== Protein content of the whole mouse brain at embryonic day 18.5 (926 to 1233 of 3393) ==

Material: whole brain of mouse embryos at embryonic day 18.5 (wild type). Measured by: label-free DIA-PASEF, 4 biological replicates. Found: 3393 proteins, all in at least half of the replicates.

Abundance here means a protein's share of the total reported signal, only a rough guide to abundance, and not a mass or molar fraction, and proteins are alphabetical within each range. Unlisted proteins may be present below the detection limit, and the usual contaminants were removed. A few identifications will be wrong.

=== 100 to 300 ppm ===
Cytoplasmic aconitate hydratase (Aco1); Actin-like protein 6A (Actl6a); Alpha-actinin-2 (Actn2); Alpha-fetoprotein (Afp); Acylglycerol kinase, mitochondrial (Agk); Alpha-2-HS-glycoprotein (Ahsg); Aminoacyl tRNA synthase complex-interacting multifunctional protein 1 (Aimp1); GTP:AMP phosphotransferase AK3, mitochondrial (Ak3); Amphiphysin (Amph); Apolipoprotein E (Apoe); MICOS complex subunit Mic26 (Apoo); Amyloid-beta precursor protein (App); ADP-ribosylation factor 4 (Arf4); ADP-ribosylation factor-like protein 15 (Arl15); Armadillo repeat-containing protein 10 (Armc10); Actin-related protein 2/3 complex subunit 5 (Arpc5); Adipocyte-related X-chromosome expressed sequence 1 (Arxes1/Arxes2); Sodium/potassium-transporting ATPase subunit alpha-1 (Atp1a1).
Bcl-2-associated transcription factor 1 (Bclaf1); BRO1 domain-containing protein BROX (Brox); Serine/threonine-protein kinase BRSK1 (Brsk1); Calcium/calmodulin-dependent protein kinase type II subunit alpha (Camk2a); Adenylyl cyclase-associated protein 1 (Cap1); F-actin-uncapping protein LRRC16A (Carmil1); Caskin-1 (Caskin1); Carbonyl reductase [NADPH] 3 (Cbr3); Leukocyte surface antigen CD47 (Cd47); Cdc42 effector protein 4 (Cdc42ep4); Centrosomal protein of 170 kDa (Cep170); Coatomer subunit zeta-1 (Copz1); Casein kinase I isoform delta (Csnk1d); Chondroitin sulfate proteoglycan 5 (Cspg5); CYFIP-related Rac1 interactor B (Cyrib); m7GpppX diphosphatase (Dcps); Nucleolar RNA helicase 2 (Ddx21); Protein DEK (Dek).
Dehydrogenase/reductase SDR family member 7B (Dhrs7b); Auxilin (Dnajc6); Dynein light chain Tctex-type 1 (Dynlt1); Elongation factor 1-delta (Eef1d); Translation initiation factor eIF2B subunit beta (Eif2b2); Eukaryotic translation initiation factor 3 subunit C (Eif3c); Eukaryotic translation initiation factor 3 subunit E (Eif3e); Eukaryotic translation initiation factor 3 subunit K (Eif3k); Eukaryotic translation initiation factor 5 (Eif5); Eukaryotic translation initiation factor 5A-1 (Eif5a); ELAV-like protein 4 (Elavl4); Elongator complex protein 3 (Elp3); Phenylalanine--tRNA ligase alpha subunit (Farsa); Filamin-A (Flna); Glucose-6-phosphate 1-dehydrogenase X (G6pdx); Galactokinase (Galk1); Lysophospholipase D GDPD1 (Gdpd1); Glutaredoxin-related protein 5, mitochondrial (Glrx5).
Golgi reassembly-stacking protein 2 (Gorasp2); Glycerol-3-phosphate dehydrogenase, mitochondrial (Gpd2); Gephyrin (Gphn); GrpE protein homolog 1, mitochondrial (Grpel1); Glycogen synthase kinase-3 beta (Gsk3b); Eukaryotic peptide chain release factor GTP-binding subunit ERF3A (Gspt1); Very-long-chain (3R)-3-hydroxyacyl-CoA dehydratase 3 (Hacd3); Host cell factor 1 (Hcfc1); Peroxisomal multifunctional enzyme type 2 (Hsd17b4); Importin-4 (Ipo4); Isochorismatase domain-containing protein 1 (Isoc1); Calcium-activated potassium channel subunit alpha-1 (Kcnma1); KH domain-containing, RNA-binding, signal transduction-associated protein 1 (Khdrbs1); Kinesin-1 heavy chain (Kif5b); Glutathione S-transferase LANCL1 (Lancl1); Galectin-1 (Lgals1); Mitogen-activated protein kinase kinase kinase kinase 4 (Map4k4); Serine/threonine-protein kinase MARK1 (Mark1).
Mitochondrial fission factor (Mff); Migration and invasion enhancer 1 (Mien1); Moesin (Msn); Gamma-soluble NSF attachment protein (Napg); ATP-dependent (S)-NAD(P)H-hydrate dehydratase (Naxd); Neurocan core protein (Ncan); Protein NDRG3 (Ndrg3); NADH dehydrogenase [ubiquinone] 1 alpha subcomplex subunit 3 (Ndufa3); NADH dehydrogenase [ubiquinone] 1 beta subcomplex subunit 5, mitochondrial (Ndufb5); Neuroligin-3 (Nlgn3); Nucleolar protein 56 (Nop56); Nuclear transport factor 2 (Nutf2); OCIA domain-containing protein 1 (Ociad1); 2-oxoglutarate dehydrogenase complex component E1 (Ogdh); Dynamin-like GTPase OPA1, mitochondrial (Opa1); Serine/threonine-protein kinase OSR1 (Oxsr1); RNA polymerase II-associated factor 1 homolog (Paf1); Alpha-parvin (Parva).
Pyruvate carboxylase, mitochondrial (Pc); Prenylcysteine oxidase 1-like (Pcyox1l); Ethanolamine-phosphate cytidylyltransferase (Pcyt2); 28 kDa heat- and acid-stable phosphoprotein (Pdap1); Pyruvate dehydrogenase E1 component subunit alpha, somatic form, mitochondrial (Pdha1); Protein phosphatase 1G (Ppm1g); Serine/threonine-protein phosphatase PP1-gamma catalytic subunit (Ppp1cc); Glucosidase 2 subunit beta (Prkcsh); 26S proteasome non-ATPase regulatory subunit 12 (Psmd12); 26S proteasome non-ATPase regulatory subunit 8 (Psmd8); Proteasome activator complex subunit 3 (Psme3); Polypyrimidine tract-binding protein 1 (Ptbp1); Prostaglandin reductase 2 (Ptgr2); Pyrroline-5-carboxylate reductase 3 (Pycr3); Ras-related protein Rab-5C (Rab5c); RNA-binding protein Raly (Raly); Reticulocalbin-1 (Rcn1); Reticulocalbin-2 (Rcn2).
Transforming protein RhoA (Rhoa); Regulating synaptic membrane exocytosis protein 1 (Rims1); Regulatory-associated protein of mTOR (Rptor); Ribosome-binding protein 1 (Rrbp1); RNA transcription, translation and transport factor protein (RTRAF); Scaffold attachment factor B1 (Safb); Sec1 family domain-containing protein 1 (Scfd1); Thioredoxin reductase-like selenoprotein T (Selenot); Protein Shroom2 (Shroom2); Mitochondrial 2-oxoglutarate/malate carrier protein (Slc25a11); Vesicular inhibitory amino acid transporter (Slc32a1); Sodium- and chloride-dependent GABA transporter 3 (Slc6a11); Beta-synuclein (Sncb); U5 small nuclear ribonucleoprotein 200 kDa helicase (Snrnp200); U1 small nuclear ribonucleoprotein A (Snrpa); U2 small nuclear ribonucleoprotein A' (Snrpa1); SLIT-ROBO Rho GTPase-activating protein 3 (Srgap3); Serine/arginine-rich splicing factor 10 (Srsf10).
FACT complex subunit SSRP1 (Ssrp1); Signal transducing adapter molecule 1 (Stam); Stathmin-3 (Stmn3); Spermatid perinuclear RNA-binding protein (Strbp); Syntaxin-7 (Stx7); Synapsin-1 (Syn1); Synaptophysin (Syp); Synaptotagmin-1 (Syt1); Synaptotagmin-5 (Syt5); Thy-1 membrane glycoprotein (Thy1); Mitochondrial import inner membrane translocase subunit Tim13 (Timm13); Transmembrane protein 33 (Tmem33); Mitochondrial import receptor subunit TOM70 (Tomm70); Transformer-2 protein homolog beta (Tra2b); Trafficking protein particle complex subunit 3 (Trappc3); Tripartite motif-containing protein 2 (Trim2); E3 ubiquitin-protein ligase TRIP12 (Trip12); SUMO-conjugating enzyme UBC9 (Ube2i).
(E3-independent) E2 ubiquitin-conjugating enzyme UBE2O (Ube2o); Ubiquitin domain-containing protein UBFD1 (Ubfd1); Ubiquitin-like protein 4A (Ubl4a); Ubiquitin recognition factor in ER-associated degradation protein 1 (Ufd1); Ubiquitin carboxyl-terminal hydrolase 47 (Usp47); Vesicle-associated membrane protein 2 (Vamp2); Vacuolar protein sorting-associated protein 26B (Vps26b); Vacuolar protein sorting-associated protein 4B (Vps4b); WD repeat-containing protein 47 (Wdr47); Exportin-1 (Xpo1); 5'-3' exoribonuclease 2 (Xrn2); Tyrosine--tRNA ligase, cytoplasmic (Yars1).

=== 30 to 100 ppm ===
AP2-associated protein kinase 1 (Aak1); Beta-centractin (Actr1b); Afadin (Afdn); AP-3 complex subunit beta-2 (Ap3b2); ADP-ribosylation factor 6 (Arf6); Rho GTPase-activating protein 1 (Arhgap1); Rho guanine nucleotide exchange factor 7 (Arhgef7); Plasma membrane calcium-transporting ATPase 4 (Atp2b4); Golgi-resident adenosine 3',5'-bisphosphate 3'-phosphatase (Bpnt2); Protein BRICK1 (Brk1); Complement C3 (C3); Voltage-dependent calcium channel subunit alpha-2/delta-1 (Cacna2d1); Calcium/calmodulin-dependent protein kinase type II subunit gamma (Camk2g); Calpain-2 catalytic subunit (Capn2); Peripheral plasma membrane protein CASK (Cask); Cell cycle exit and neuronal differentiation protein 1 (Cend1); Cofilin-2 (Cfl2); CAP-Gly domain-containing linker protein 2 (Clip2); Clathrin light chain A (Clta); N-acylneuraminate cytidylyltransferase (Cmas); COP9 signalosome complex subunit 8 (Cops8); Coronin-1A (Coro1a); Catenin alpha-1 (Ctnna1); Cathepsin D (Ctsd); NADH-cytochrome b5 reductase 3 (Cyb5r3); Lanosterol 14-alpha demethylase (Cyp51a1).
DDB1- and CUL4-associated factor 7 (Dcaf7); ATP-dependent RNA helicase DDX42 (Ddx42); Dihydrofolate reductase (Dhfr); DmX-like protein 2 (Dmxl2); DnaJ homolog subfamily B member 11 (Dnajb11); DnaJ homolog subfamily C member 5 (Dnajc5); Eukaryotic translation initiation factor 4E (Eif4e); Elongin-C (Eloc); Elongator complex protein 4 (Elp4); Emerin (Emd); Gamma-enolase (Eno2); Band 4.1-like protein 3 (Epb41l3); Epsin-2 (Epn2); Endoplasmic reticulum resident protein 44 (Erp44); Exocyst complex component 8 (Exoc8); Protein FAM162A (Fam162a); Protein FAM171A2 (Fam171a2); F-box only protein 2 (Fbxo2); UAP56-interacting factor (Fyttd1); Ras GTPase-activating protein-binding protein 1 (G3bp1); Gamma-aminobutyric acid receptor-associated protein-like 2 (Gabarapl2); Glycine cleavage system H protein, mitochondrial (Gcsh); Golgi to ER traffic protein 4 homolog (Get4); ARF GTPase-activating protein GIT1 (Git1); Guanine nucleotide-binding protein G(i) subunit alpha-3 (Gnai3); Glypican-1 (Gpc1).
Glutathione S-transferase omega-1 (Gsto1); General transcription factor II-I (Gtf2i); Protein HID1 (Hid1); Heat shock 70 kDa protein 1B (Hspa1b/Hspa1a); Isoleucine--tRNA ligase, cytoplasmic (Iars1); Inositol polyphosphate 1-phosphatase (Inpp1); Inositol polyphosphate-4-phosphatase type I A (Inpp4a); Probable E3 ubiquitin-protein ligase IRF2BPL (Irf2bpl); Kinesin-like protein KIF3A (Kif3a); Keratin, type I cytoskeletal 18 (Krt18); Ragulator complex protein LAMTOR3 (Lamtor3); Mitochondrial proton/calcium exchanger protein (Letm1); Lamin-B2 (Lmnb2); Leucine-rich PPR motif-containing protein, mitochondrial (Lrpprc); Leucine-rich repeat-containing protein 57 (Lrrc57); Acyl-protein thioesterase 1 (Lypla1); Protein mago nashi homolog (Magoh/Magohb); Microtubule-associated protein 1S (Map1s); Malignant T-cell-amplified sequence 1 (Mcts1); Magnesium-dependent phosphatase 1 (Mdp1); Methyl-CpG-binding protein 2 (Mecp2); Methionine aminopeptidase 2 (Metap2); Malectin (Mlec); 3-mercaptopyruvate sulfurtransferase (Mpst); Microtubule cross-linking factor 3 (Mtcl3); Protein LYRIC (Mtdh).
C-1-tetrahydrofolate synthase, cytoplasmic (Mthfd1); Multivesicular body subunit 12B (Mvb12b); Unconventional myosin-XVIIIa (Myo18a); Beta-soluble NSF attachment protein (Napb); Neural cell adhesion molecule 2 (Ncam2); Neuronal calcium sensor 1 (Ncs1); NADH dehydrogenase [ubiquinone] 1 alpha subcomplex subunit 12 (Ndufa12); NADH dehydrogenase [ubiquinone] 1 alpha subcomplex subunit 2 (Ndufa2); Acyl carrier protein, mitochondrial (Ndufab1); Nuclear receptor-binding protein (Nrbp1); Neuronal cell adhesion molecule (Nrcam); Neuronal vesicle trafficking-associated protein 2 (Nsg2); 5'(3')-deoxyribonucleotidase, cytosolic type (Nt5c); Nuclear migration protein nudC (Nudc); Diphosphoinositol polyphosphate phosphohydrolase 3-alpha (Nudt10/Nudt11); UDP-N-acetylglucosamine--peptide N-acetylglucosaminyltransferase 110 kDa subunit (Ogt); Oxysterol-binding protein-related protein 8 (Osbpl8); [Pyruvate dehydrogenase [acetyl-transferring]]-phosphatase 1, mitochondrial (Pdp1); ATP-dependent 6-phosphofructokinase, liver type (Pfkl); Glucose 1,6-bisphosphate synthase (Pgm2l1); Membrane-associated progesterone receptor component 2 (Pgrmc2); Phytanoyl-CoA hydroxylase-interacting protein-like (Phyhipl); 1-phosphatidylinositol 4,5-bisphosphate phosphodiesterase beta-1 (Plcb1); Pinin (Pnn); NADPH--cytochrome P450 reductase (Por); Protein phosphatase 1 regulatory subunit 7 (Ppp1r7).
Serine/threonine-protein phosphatase 2A 56 kDa regulatory subunit beta isoform (Ppp2r5b); Serine/threonine-protein phosphatase 2A 56 kDa regulatory subunit epsilon isoform (Ppp2r5e); PRA1 family protein 2 (Praf2); 26S proteasome regulatory subunit 6B (Psmc4); Proteasome inhibitor PI31 subunit (Psmf1); Ester hydrolase C11orf54 homolog (Q91V76); Ras-related protein Rap-2a (Rap2a); Splicing factor 45 (Rbm17); RNA-binding protein 39 (Rbm39); Regulator of chromosome condensation (Rcc1); Protein RER1 (Rer1); RNA-binding protein Ro60 (RO60); Large ribosomal subunit protein eL20 (Rpl18a); Regulation of nuclear pre-mRNA domain-containing protein 2 (Rprd2); Small ribosomal subunit protein eS12 (Rps12); SUMO-activating enzyme subunit 1 (Sae1); NAD(+) hydrolase SARM1 (Sarm1); SAP domain-containing ribonucleoprotein (Sarnp); Saccharopine dehydrogenase-like oxidoreductase (Sccpdh); Vesicle-trafficking protein SEC22b (Sec22b); Septin-2 (Septin2); Sphingosine-1-phosphate lyase 1 (Sgpl1); Small nuclear ribonucleoprotein Sm D1 (Snrpd1); Sorting nexin-1 (Snx1); Sorting nexin-2 (Snx2); Protein SGT1 homolog (Sugt1).
Surfeit locus protein 4 (Surf4); TBC1 domain family member 24 (Tbc1d24); Tubulin-specific chaperone A (Tbca); Thimet oligopeptidase (Thop1); Complex I assembly factor TIMMDC1, mitochondrial (Timmdc1); Transmembrane emp24 domain-containing protein 10 (Tmed10); Mitochondrial import receptor subunit TOM40 homolog (Tomm40); Tubulin polymerization-promoting protein family member 3 (Tppp3); Transformer-2 protein homolog alpha (Tra2a); Tripartite motif-containing protein 67 (Trim67); Tau-tubulin kinase 1 (Ttbk1); Thioredoxin domain-containing protein 5 (Txndc5); SUMO-activating enzyme subunit 2 (Uba2); Ubiquitin-conjugating enzyme E2 D1 (Ube2d1); Ubiquitin-conjugating enzyme E2 E1 (Ube2e1/Ube2e3/Ube2e2); Ubiquitin conjugation factor E4 B (Ube4b); Ubiquilin-1 (Ubqln1); UBX domain-containing protein 1 (Ubxn1); Cytochrome b-c1 complex subunit 6, mitochondrial (Uqcrh); General vesicular transport factor p115 (Uso1); Prefoldin subunit 3 (Vbp1); Actin-binding protein WASF1 (Wasf1).